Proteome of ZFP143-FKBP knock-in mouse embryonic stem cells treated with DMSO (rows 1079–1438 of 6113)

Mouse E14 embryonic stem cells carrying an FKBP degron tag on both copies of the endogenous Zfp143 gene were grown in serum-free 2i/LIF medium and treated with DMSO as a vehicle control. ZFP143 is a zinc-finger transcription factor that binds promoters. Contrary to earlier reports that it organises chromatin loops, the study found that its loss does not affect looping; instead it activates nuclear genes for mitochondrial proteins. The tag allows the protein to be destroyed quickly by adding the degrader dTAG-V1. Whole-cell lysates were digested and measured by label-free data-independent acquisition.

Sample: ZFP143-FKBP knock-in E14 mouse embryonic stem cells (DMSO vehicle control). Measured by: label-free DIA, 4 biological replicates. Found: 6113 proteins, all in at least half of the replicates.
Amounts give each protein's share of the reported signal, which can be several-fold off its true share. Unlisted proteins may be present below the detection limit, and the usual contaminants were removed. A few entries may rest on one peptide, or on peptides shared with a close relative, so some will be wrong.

Pre-mRNA-processing factor 40 homolog A (Prpf40a): 98 ppm; RNA cytidine acetyltransferase (Nat10): 98 ppm; RE1-silencing transcription factor (Rest): 98 ppm; GTPase NRas (Nras/Kras/Hras): 98 ppm; Peroxisomal multifunctional enzyme type 2 (Hsd17b4): 98 ppm; DNA-directed RNA polymerase II subunit RPB1 (Polr2a): 98 ppm; Leucine-rich repeat-containing protein 47 (Lrrc47): 98 ppm; Zinc finger CCCH domain-containing protein 15 (Zc3h15): 98 ppm; 2-oxoglutarate dehydrogenase complex component E1 (Ogdh): 98 ppm; PDZ and LIM domain protein 1 (Pdlim1): 98 ppm; Protein lin-7 homolog C (Lin7c): 97 ppm; DnaJ homolog subfamily C member 21 (Dnajc21): 97 ppm.
Nuclear pore complex protein Nup214 (Nup214): 97 ppm; Pinin (Pnn): 97 ppm; Exosome complex component RRP46 (Exosc5): 97 ppm; Probable rRNA-processing protein EBP2 (Ebna1bp2): 97 ppm; Vigilin (Hdlbp): 97 ppm; Cysteine and glycine-rich protein 2 (Csrp2): 97 ppm; Huntingtin-interacting protein K (Hypk): 96 ppm; Tubulin beta-2A chain (Tubb2a/Tubb2b): 96 ppm; Platelet-activating factor acetylhydrolase IB subunit alpha1 (Pafah1b3): 96 ppm; Microfibrillar-associated protein 1A (Mfap1a/Mfap1b): 96 ppm; Ribonuclease H2 subunit B (Rnaseh2b): 96 ppm; Kinesin-1 heavy chain (Kif5b): 96 ppm.
Septin-1 (Septin1): 96 ppm; Vacuolar protein sorting-associated protein VTA1 homolog (Vta1): 96 ppm; Ribosome biogenesis protein WDR12 (Wdr12): 96 ppm; Probable ATP-dependent RNA helicase DDX46 (Ddx46): 96 ppm; Nuclear pore complex protein Nup50 (Nup50): 96 ppm; Thioredoxin reductase 1, cytoplasmic (Txnrd1): 96 ppm; Glycerol-3-phosphate phosphatase (Pgp): 96 ppm; E3 ubiquitin-protein ligase TRIP12 (Trip12): 95 ppm; BAG family molecular chaperone regulator 3 (Bag3): 95 ppm; Tight junction protein ZO-3 (Tjp3/Tjp2): 95 ppm; Ataxin-10 (Atxn10): 95 ppm; Ribosomal RNA processing protein 1 homolog A (Rrp1): 95 ppm.
Acetyl-CoA acetyltransferase, cytosolic (Acat2): 95 ppm; Galectin-3 (Lgals3): 95 ppm; Peptidyl-prolyl cis-trans isomerase FKBP2 (Fkbp2): 94 ppm; Tetratricopeptide repeat protein 1 (Ttc1): 94 ppm; Apoptotic chromatin condensation inducer in the nucleus (Acin1): 94 ppm; Leucine-rich PPR motif-containing protein, mitochondrial (Lrpprc): 94 ppm; Sorting nexin-12 (Snx12): 94 ppm; Ubiquitin carboxyl-terminal hydrolase 7 (Usp7): 94 ppm; RNA-binding protein 28 (Rbm28): 94 ppm; Polycomb protein EED (Eed): 94 ppm; Protein mago nashi homolog (Magoh/Magohb): 94 ppm; Acetoacetyl-CoA synthetase (Aacs): 94 ppm.
Transformer-2 protein homolog alpha (Tra2a): 94 ppm; Zinc finger protein ZFP2 (Zfp2): 94 ppm; Elongin-C (Eloc): 94 ppm; KRR1 small subunit processome component homolog (Krr1): 94 ppm; BH3-interacting domain death agonist (Bid): 93 ppm; Tubulin-folding cofactor B (Tbcb): 93 ppm; NADH dehydrogenase [ubiquinone] flavoprotein 1, mitochondrial (Ndufv1): 93 ppm; Glycogen phosphorylase, brain form (Pygb): 93 ppm; Twinfilin-2 (Twf2): 93 ppm; Coiled-coil domain-containing protein 22 (Ccdc22): 93 ppm; Dynein light chain 1, cytoplasmic (Dynll1/Dynll2): 93 ppm; La-related protein 1 (Larp1): 93 ppm.
Prostaglandin reductase 1 (Ptgr1): 93 ppm; Vacuolar protein sorting-associated protein 4B (Vps4b): 92 ppm; CCR4-NOT transcription complex subunit 3 (Cnot3): 92 ppm; Splicing regulator SDE2 (Sde2): 92 ppm; Transportin-1 (Tnpo1): 92 ppm; Ecotropic viral integration site 5 protein (Evi5): 92 ppm; Splicing factor 45 (Rbm17): 92 ppm; Parafibromin (Cdc73): 92 ppm; SRA stem-loop-interacting RNA-binding protein, mitochondrial (Slirp): 92 ppm; Eukaryotic translation initiation factor 1 (Eif1): 91 ppm; 2-iminobutanoate/2-iminopropanoate deaminase (Rida): 91 ppm; Insulin-degrading enzyme (Ide): 91 ppm.
SWI/SNF-related matrix-associated actin-dependent regulator of chromatin subfamily E member 1 (Smarce1): 91 ppm; Calpain-1 catalytic subunit (Capn1): 91 ppm; ADP-ribosylation factor-like protein 3 (Arl3): 91 ppm; DDB1- and CUL4-associated factor 13 (Dcaf13): 91 ppm; Protein NipSnap homolog 2 (Nipsnap2): 91 ppm; Heat shock protein beta-8 (Hspb8): 91 ppm; FACT complex subunit SPT16 (Supt16h): 91 ppm; Myosin-9 (Myh9): 91 ppm; tRNA (guanine(26)-N(2))-dimethyltransferase (Trmt1): 91 ppm; Probable ATP-dependent RNA helicase DDX47 (Ddx47): 90 ppm; Carbonyl reductase [NADPH] 1 (Cbr1): 90 ppm; Ras GTPase-activating-like protein IQGAP1 (Iqgap1): 90 ppm.
RRP12-like protein (Rrp12): 90 ppm; Ubiquitin carboxyl-terminal hydrolase 4 (Usp4): 90 ppm; Large ribosomal subunit protein uL30-like 1 (Rpl7l1): 90 ppm; Chromobox protein homolog 1 (Cbx1): 90 ppm; Platelet-activating factor acetylhydrolase IB subunit beta (Pafah1b1): 90 ppm; Disintegrin and metalloproteinase domain-containing protein 32 (Adam32): 89 ppm; Eukaryotic peptide chain release factor GTP-binding subunit ERF3A (Gspt1): 89 ppm; Structural maintenance of chromosomes protein 3 (Smc3): 89 ppm; Phosphoenolpyruvate carboxykinase [GTP], mitochondrial (Pck2): 89 ppm; Proline-, glutamic acid- and leucine-rich protein 1 (Pelp1): 89 ppm; Jupiter microtubule associated homolog 1 (Jpt1): 89 ppm; Protein enabled homolog (Enah): 89 ppm.
Zinc finger protein ZPR1 (Zpr1): 89 ppm; Importin-7 (Ipo7): 89 ppm; Ribose-phosphate pyrophosphokinase 2 (Prps2/Prps1): 89 ppm; Dual E2 ubiquitin-conjugating enzyme/E3 ubiquitin-protein ligase BIRC6 (Birc6): 88 ppm; Ataxin-2 (Atxn2/Atxn2l): 88 ppm; Heterogeneous nuclear ribonucleoprotein U-like protein 2 (Hnrnpul2): 88 ppm; CDK-activating kinase assembly factor MAT1 (Mnat1): 88 ppm; Inactive tyrosine-protein kinase 7 (Ptk7): 88 ppm; DNA-directed RNA polymerase II subunit RPB4 (Polr2d): 88 ppm; Cytoskeleton-associated protein 4 (Ckap4): 88 ppm; NIF3-like protein 1 (Nif3l1): 88 ppm; DNA polymerase beta (Polb): 87 ppm.
Rab11 family-interacting protein 1 (Rab11fip1): 87 ppm; Mortality factor 4-like protein 1 (Morf4l1): 87 ppm; AT-rich interactive domain-containing protein 1A (Arid1a): 87 ppm; CGG triplet repeat-binding protein 1 (Cggbp1): 87 ppm; Fumarate hydratase, mitochondrial (Fh): 87 ppm; Protein farnesyltransferase/geranylgeranyltransferase type-1 subunit alpha (Fnta): 87 ppm; Dynamin-2 (Dnm2/Dnm3): 86 ppm; DBF4-type zinc finger-containing protein 2 homolog (Zdbf2): 86 ppm; Serine/threonine-protein kinase OSR1 (Oxsr1): 86 ppm; Lon protease homolog, mitochondrial (Lonp1): 86 ppm; Laminin subunit beta-2 (Lamb2): 86 ppm; D-beta-hydroxybutyrate dehydrogenase, mitochondrial (Bdh1): 86 ppm.
Peptidyl-prolyl cis-trans isomerase H (Ppih): 86 ppm; Protein NipSnap homolog 1 (Nipsnap1): 86 ppm; YTH domain-containing family protein 1 (Ythdf1/Ythdf3/Ythdf2): 86 ppm; Serine/threonine-protein phosphatase PP1-beta catalytic subunit (Ppp1cb): 86 ppm; DNA topoisomerase 1 (Top1): 85 ppm; 26S proteasome non-ATPase regulatory subunit 9 (Psmd9): 85 ppm; CCR4-NOT transcription complex subunit 1 (Cnot1): 85 ppm; Nicotinamide phosphoribosyltransferase (Nampt): 85 ppm; DNA-directed RNA polymerases I, II, and III subunit RPABC5 (Polr2l): 85 ppm; Transcription elongation factor SPT5 (Supt5h): 85 ppm; Small ribosomal subunit protein mS22 (Mrps22): 85 ppm; Structural maintenance of chromosomes protein 4 (Smc4): 85 ppm.
Transmembrane protein 43 (Tmem43): 85 ppm; Large ribosomal subunit protein bL9m (Mrpl9): 85 ppm; A-kinase anchor protein 1, mitochondrial (Akap1): 84 ppm; Alanine aminotransferase 2 (Gpt2): 84 ppm; Kinectin (Ktn1): 84 ppm; General vesicular transport factor p115 (Uso1): 84 ppm; 2-aminoethanethiol dioxygenase (Ado): 84 ppm; Protein FAM50A (Fam50a): 84 ppm; N-alpha-acetyltransferase 15, NatA auxiliary subunit (Naa15): 84 ppm; Elongator complex protein 3 (Elp3): 84 ppm; Charged multivesicular body protein 3 (Chmp3): 84 ppm; DnaJ homolog subfamily C member 2 (Dnajc2): 84 ppm.
Drebrin-like protein (Dbnl): 83 ppm; Transcription factor A, mitochondrial (Tfam): 83 ppm; MORC family CW-type zinc finger protein 3 (Morc3): 83 ppm; Nuclear pore complex protein Nup107 (Nup107): 83 ppm; Small ribosomal subunit protein bS16m (Mrps16): 83 ppm; V-type proton ATPase subunit D (Atp6v1d): 83 ppm; Sperm-associated antigen 7 (Spag7): 83 ppm; Bromodomain-containing protein 4 (Brd4): 83 ppm; Polymerase delta-interacting protein 3 (Poldip3): 83 ppm; Putative RNA-binding protein Luc7-like 1 (Luc7l): 83 ppm; Proliferation marker protein Ki-67 (Mki67): 83 ppm; Ran-binding protein 3 (Ranbp3): 83 ppm.
Costars family protein ABRACL (Abracl): 82 ppm; Transgelin-3 (Tagln3/Tagln2): 82 ppm; Dihydropteridine reductase (Qdpr): 82 ppm; Cyclin-dependent kinase 11B (Cdk11b): 82 ppm; Serine/arginine-rich splicing factor 4 (Srsf4): 82 ppm; E3 ubiquitin/ISG15 ligase TRIM25 (Trim25): 82 ppm; Mitochondrial amidoxime reducing component 2 (Mtarc2): 82 ppm; Superoxide dismutase [Mn], mitochondrial (Sod2): 82 ppm; CD2 antigen cytoplasmic tail-binding protein 2 (Cd2bp2): 82 ppm; Ras-related protein Rap-1A (Rap1a/Rap1b): 82 ppm; WD repeat-containing protein 1 (Wdr1): 82 ppm; Cullin-4B (Cul4b): 81 ppm.
Nucleolar GTP-binding protein 2 (Gnl2): 81 ppm; Kinesin-like protein KIF2A (Kif2a/Kif2c): 81 ppm; Histone RNA hairpin-binding protein (Slbp): 81 ppm; 26S proteasome non-ATPase regulatory subunit 1 (Psmd1): 81 ppm; Cleavage and polyadenylation specificity factor subunit 7 (Cpsf7): 81 ppm; Polypyrimidine tract-binding protein 3 (Ptbp3): 81 ppm; RNA-binding protein 27 (Rbm27): 81 ppm; NADH dehydrogenase [ubiquinone] 1 beta subcomplex subunit 4 (Ndufb4): 81 ppm; Splicing factor 3A subunit 2 (Sf3a2): 81 ppm; Myosin-10 (Myh10/Myh9): 81 ppm; Rac GTPase-activating protein 1 (Racgap1): 80 ppm; Cytoplasmic dynein 1 intermediate chain 2 (Dync1i2): 80 ppm.
Heat shock factor-binding protein 1 (Hsbp1): 80 ppm; Ribonucleoside-diphosphate reductase subunit M2 (Rrm2): 80 ppm; Metastasis-associated protein MTA1 (Mta1/Mta3/Mta2): 80 ppm; Protein ELYS (Ahctf1): 80 ppm; U4/U6 small nuclear ribonucleoprotein Prp31 (Prpf31): 80 ppm; Sal-like protein 4 (Sall4): 80 ppm; Enhancer of rudimentary homolog (Erh): 80 ppm; COP9 signalosome complex subunit 3 (Cops3): 80 ppm; Rab-interacting lysosomal protein (Rilp): 79 ppm; mRNA turnover protein 4 homolog (Mrto4): 79 ppm; RNA-binding protein EWS (Ewsr1): 79 ppm; Sphingosine-1-phosphate lyase 1 (Sgpl1): 79 ppm.
Calcium homeostasis endoplasmic reticulum protein (Cherp): 79 ppm; FACT complex subunit SSRP1 (Ssrp1): 79 ppm; Proteasome activator complex subunit 2 (Psme2): 79 ppm; Vasodilator-stimulated phosphoprotein (Vasp): 79 ppm; Mitochondrial import inner membrane translocase subunit TIM50 (Timm50): 79 ppm; Bystin (Bysl): 79 ppm; Nuclear pore complex protein Nup155 (Nup155): 79 ppm; ATP-dependent DNA helicase Q5 (Recql5): 79 ppm; U3 small nucleolar RNA-associated protein 6 homolog (Utp6): 79 ppm; TCF3 fusion partner homolog (Tfpt): 79 ppm; HEAT repeat-containing protein 3 (Heatr3): 79 ppm; Nuclear valosin-containing protein-like (Nvl): 79 ppm.
Prosaposin (Psap): 79 ppm; N-alpha-acetyltransferase 10 (Naa10): 79 ppm; Glutathione synthetase (Gss): 78 ppm; Ubiquitin carboxyl-terminal hydrolase 14 (Usp14): 78 ppm; Methylthioribulose-1-phosphate dehydratase (Apip): 78 ppm; Acidic leucine-rich nuclear phosphoprotein 32 family member E (Anp32e): 78 ppm; V-type proton ATPase subunit E 1 (Atp6v1e1): 78 ppm; Prolyl 4-hydroxylase subunit alpha-1 (P4ha1): 78 ppm; COP9 signalosome complex subunit 1 (Gps1): 78 ppm; Phosphoribosyl pyrophosphate synthase-associated protein 2 (Prpsap2/Prpsap1): 78 ppm; Zinc finger matrin-type protein 2 (Zmat2): 78 ppm; Elongation factor Ts, mitochondrial (Tsfm): 78 ppm.
Histone H2B type 1-B (H2bc3): 77 ppm; Protein PML (Pml): 77 ppm; 3-hydroxyisobutyrate dehydrogenase, mitochondrial (Hibadh): 77 ppm; Protein phosphatase 1 regulatory subunit 12A (Ppp1r12a): 77 ppm; Ubiquitin-like protein 4A (Ubl4a): 77 ppm; Ubiquitin carboxyl-terminal hydrolase isozyme L5 (Uchl5): 77 ppm; Erlin-2 (Erlin2/Erlin1): 77 ppm; POU domain, class 2, transcription factor 1 (Pou2f1/Pou2f3): 77 ppm; Protein phosphatase 1B (Ppm1b): 77 ppm; Ribosome production factor 2 homolog (Rpf2): 77 ppm; Tricarboxylate transport protein, mitochondrial (Slc25a1): 77 ppm; Inositol monophosphatase 1 (Impa1): 77 ppm.
POU domain, class 5, transcription factor 1 (Pou5f1): 77 ppm; DNA-directed RNA polymerase II subunit RPB3 (Polr2c): 77 ppm; Hepatoma-derived growth factor-related protein 2 (Hdgfl2): 77 ppm; Ubiquitin-associated protein 2-like (Ubap2l): 77 ppm; Serpin H1 (Serpinh1): 77 ppm; Sterol carrier protein 2 (Scp2): 77 ppm; Dephospho-CoA kinase domain-containing protein (Dcakd): 76 ppm; Protein SEC13 homolog (Sec13): 76 ppm; Alkyldihydroxyacetonephosphate synthase, peroxisomal (Agps): 76 ppm; Ribose-phosphate pyrophosphokinase 1 (Prps1): 76 ppm; Suppressor of SWI4 1 homolog (Ppan): 76 ppm; Probable ATP-dependent RNA helicase DDX56 (Ddx56): 76 ppm.
Protein FAM136A (Fam136a): 76 ppm; Cdc42-interacting protein 4 (Trip10): 76 ppm; EH domain-containing protein 1 (Ehd1): 76 ppm; Protein misato homolog 1 (Msto1): 76 ppm; Protein diaphanous homolog 1 (Diaph1): 76 ppm; Dual specificity mitogen-activated protein kinase kinase 1 (Map2k1): 75 ppm; 3'(2'),5'-bisphosphate nucleotidase 1 (Bpnt1): 75 ppm; Large ribosomal subunit protein mL43 (Mrpl43): 75 ppm; Prickle-like protein 2 (Prickle2): 75 ppm; ADP-ribosylation factor-like protein 8A (Arl8a/Arl8b): 75 ppm; Condensin complex subunit 1 (Ncapd2): 75 ppm; AP-1 complex subunit beta-1 (Ap1b1/Ap2b1): 75 ppm.
Dematin (Dmtn): 75 ppm; Protein DDI1 homolog 2 (Ddi2): 75 ppm; NADH dehydrogenase [ubiquinone] 1 beta subcomplex subunit 1 (Ndufb1): 75 ppm; Serine/threonine-protein phosphatase 6 regulatory subunit 3 (Ppp6r3): 75 ppm; PDZ and LIM domain protein 5 (Pdlim5): 74 ppm; Cysteine and glycine-rich protein 1 (Csrp1): 74 ppm; Membrane-associated progesterone receptor component 1 (Pgrmc1): 74 ppm; ARF GTPase-activating protein GIT1 (Git1/Git2): 74 ppm; WD repeat-containing protein 5 (Wdr5): 74 ppm; Malectin (Mlec): 74 ppm; Cytosolic iron-sulfur assembly component 2B (Ciao2b): 74 ppm; Pyrroline-5-carboxylate reductase 3 (Pycr3): 74 ppm.
AP-2 complex subunit beta (Ap2b1): 74 ppm; Inositol-tetrakisphosphate 1-kinase (Itpk1): 74 ppm; eIF5-mimic protein 1 (Bzw2): 74 ppm; Developmental pluripotency-associated protein 4 (Dppa4): 74 ppm; Proteasome inhibitor PI31 subunit (Psmf1): 74 ppm; Nuclear pore glycoprotein p62 (Nup62): 74 ppm; Claudin-4 (Cldn4): 74 ppm; Leukotriene A-4 hydrolase (Lta4h): 73 ppm; Protein HEXIM2 (Hexim2): 73 ppm; LLGL scribble cell polarity complex component 2 (Llgl2): 73 ppm; ATPase family AAA domain-containing protein 5 (Atad5): 73 ppm; Protein SCO1 homolog, mitochondrial (Sco1): 73 ppm.
Ribonucleoprotein PTB-binding 1 (Raver1): 73 ppm; Large ribosomal subunit protein uL13m (Mrpl13): 73 ppm; Small ribosomal subunit protein mS34 (Mrps34): 73 ppm; RNA demethylase ALKBH5 (Alkbh5): 73 ppm; Bromodomain-containing protein 2 (Brd2): 73 ppm; Protein MIX23 (Mix23): 73 ppm; Small ribosomal subunit protein uS5m (Mrps5): 73 ppm; RNA 3'-terminal phosphate cyclase-like protein (Rcl1): 73 ppm; Palmitoyltransferase ZDHHC20 (Zdhhc20): 73 ppm; WD repeat-containing protein 74 (Wdr74): 73 ppm; Delta-1-pyrroline-5-carboxylate synthase (Aldh18a1): 73 ppm; F-actin-capping protein subunit alpha-2 (Capza2): 73 ppm.
B-cell receptor-associated protein 31 (Bcap31): 73 ppm; Ran GTPase-activating protein 1 (Rangap1): 73 ppm; Protein TANC1 (Tanc1): 73 ppm; Rho guanine nucleotide exchange factor 2 (Arhgef2): 73 ppm; Ubiquitin-conjugating enzyme E2 K (Ube2k): 73 ppm; Tumor protein D54 (Tpd52l2): 72 ppm; Nuclear factor related to kappa-B-binding protein (Nfrkb): 72 ppm; Small ribosomal subunit protein bS1m (Mrps28): 72 ppm; Kinesin-like protein KIFC1 (Kifc1): 72 ppm; Nuclear transcription factor Y subunit gamma (Nfyc): 72 ppm; E3 ubiquitin-protein ligase UBR5 (Ubr5): 72 ppm; ATP-dependent RNA helicase DHX33 (Dhx33): 72 ppm.
Tropomodulin-3 (Tmod3): 72 ppm; Ras-related protein Rab-10 (Rab10): 72 ppm; Growth factor receptor-bound protein 2 (Grb2): 72 ppm; Cyclin-A2 (Ccna2): 72 ppm; Disks large homolog 1 (Dlg1): 72 ppm; Glutamine amidotransferase-like class 1 domain-containing protein 3, mitochondrial (Gatd3): 72 ppm; Protein NDRG1 (Ndrg1): 72 ppm; Ribonuclease H2 subunit C (Rnaseh2c): 72 ppm; Proteasome subunit beta type-4 (Psmb4): 72 ppm; Ribosome-binding protein 1 (Rrbp1): 71 ppm; Cleavage and polyadenylation specificity factor subunit 4 (Cpsf4): 71 ppm; dCTP pyrophosphatase 1 (Dctpp1): 71 ppm.
Double-strand-break repair protein rad21 homolog (Rad21): 71 ppm; Pumilio homolog 2 (Pum2/Pum1): 71 ppm; Procollagen galactosyltransferase 1 (Colgalt1): 71 ppm; Nucleolar protein 10 (Nol10): 71 ppm; Replication factor C subunit 2 (Rfc2): 71 ppm; Phenylalanine--tRNA ligase alpha subunit (Farsa): 71 ppm; Protein O-GlcNAcase (Oga): 71 ppm; Leucine-rich repeat-containing protein 40 (Lrrc40): 71 ppm; Glycylpeptide N-tetradecanoyltransferase 2 (Nmt2): 71 ppm; Adaptin ear-binding coat-associated protein 1 (Necap1): 71 ppm; Protein transport protein Sec31A (Sec31a): 71 ppm; Uncharacterized protein C11orf98 homolog (Q9D937): 71 ppm.
Cytochrome c oxidase copper chaperone (Cox17): 71 ppm; Protein transport protein Sec23B (Sec23b): 71 ppm; Large ribosomal subunit protein mL51 (Mrpl51): 71 ppm; Peptidyl-prolyl cis-trans isomerase NIMA-interacting 1 (Pin1): 71 ppm; COP9 signalosome complex subunit 8 (Cops8): 70 ppm; Annexin A6 (Anxa6): 70 ppm; U3 small nucleolar RNA-associated protein 18 homolog (Utp18): 70 ppm; Pre-mRNA-splicing factor RBM22 (Rbm22): 70 ppm; Protein kinase C and casein kinase substrate in neurons protein 2 (Pacsin2): 70 ppm; rRNA-processing protein FCF1 homolog (Fcf1): 70 ppm; Myoferlin (Myof): 70 ppm; Large ribosomal subunit protein mL50 (Mrpl50): 70 ppm.
CCR4-NOT transcription complex subunit 2 (Cnot2): 70 ppm; NudC domain-containing protein 3 (Nudcd3): 70 ppm; Replication protein A 70 kDa DNA-binding subunit (Rpa1): 70 ppm; Coatomer subunit delta (Arcn1): 70 ppm; Cofilin-2 (Cfl2): 70 ppm; Ubiquitin carboxyl-terminal hydrolase 9X (Usp9x): 70 ppm; Cleavage and polyadenylation specificity factor subunit 1 (Cpsf1): 70 ppm; UV excision repair protein RAD23 homolog A (Rad23a/Rad23b): 70 ppm; Casein kinase I isoform alpha (Csnk1a1): 69 ppm; Histone H1.3 (H1-3): 69 ppm; Electrogenic aspartate/glutamate antiporter SLC25A13, mitochondrial (Slc25a13): 69 ppm; Nuclear pore complex protein Nup88 (Nup88): 69 ppm.
Inositol monophosphatase 2 (Impa2): 69 ppm; Cytokine-like nuclear factor N-PAC (Glyr1): 69 ppm; Transcription and mRNA export factor ENY2 (Eny2): 69 ppm; Pogo transposable element with ZNF domain (Pogz): 69 ppm; Transcription initiation factor TFIID subunit 7 (Taf7): 69 ppm; Histone-lysine N-methyltransferase EZH2 (Ezh2): 69 ppm; Ubiquilin-2 (Ubqln2): 69 ppm; WD repeat and HMG-box DNA-binding protein 1 (Wdhd1): 69 ppm; Mortality factor 4-like protein 2 (Morf4l2): 69 ppm; Charged multivesicular body protein 4c (Chmp4c): 69 ppm; Activity-dependent neuroprotector homeobox protein (Adnp): 68 ppm; Tyrosine-protein kinase BAZ1B (Baz1b): 68 ppm.